**At4g29480 ((thale cress) hypothetical protein), Arabidopsis thaliana**

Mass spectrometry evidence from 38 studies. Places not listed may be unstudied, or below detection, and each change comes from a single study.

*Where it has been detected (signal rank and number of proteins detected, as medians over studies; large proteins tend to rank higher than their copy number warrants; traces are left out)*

root [no. 1000 of 6600 (5 studies, 680 to 3700)]
cell suspension culture [no. 920 of 4800 (1 study)]
cultured cells [no. 880 of 3500 (3 studies, 750 to 1700)]
seed [no. 1500 of 7800 (1 study)]
embryo [no. 810 of 1900 (1 study)]
seedling [no. 1300 of 4200 (8 studies, middle half 1100 to 1600)]
whole plant [no. 1400 of 4600 (4 studies, 980 to 2400)]
shoot [no. 1700 of 4700 (2 studies, 1500 to 2000)]
mature pollen [no. 1900 of 3700 (1 study)]
dry seed [no. 1700 of 2800 (1 study)]
rosette [no. 2200 of 4600 (2 studies, 1500 to 3000)]
leaf [no. 1900 of 2800 (6 studies, 1100 to 2200)]
leaf epidermis (Arabidopsis thaliana with Fusarium graminearum) [no. 2500 of 3600 (1 study)]

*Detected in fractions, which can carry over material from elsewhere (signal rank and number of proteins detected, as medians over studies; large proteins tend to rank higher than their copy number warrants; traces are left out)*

chloroplasts [no. 190 of 3700 (1 study)]
root, plasma membrane [no. 500 of 4800 (1 study)]
seed, polysomes [no. 730 of 5300 (1 study)]

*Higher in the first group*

8 h high light vs normal light, in leaves of 5-week-old Arabidopsis thaliana Col-0 plants: 1.7× (n=4)

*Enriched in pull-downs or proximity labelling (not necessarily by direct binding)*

MTF BirA mitochondrial pull-down vs wild-type control pull-down, in streptavidin pull-downs of mitochondria from Arabidopsis thaliana root cell cultures: 2.3× (n=3)
mRACE pull-down of MTF-labelled mitochondria vs wild-type negative control, root cultures, in mRACE affinity purifications from Arabidopsis thaliana root cultures: 2.3× (n=3)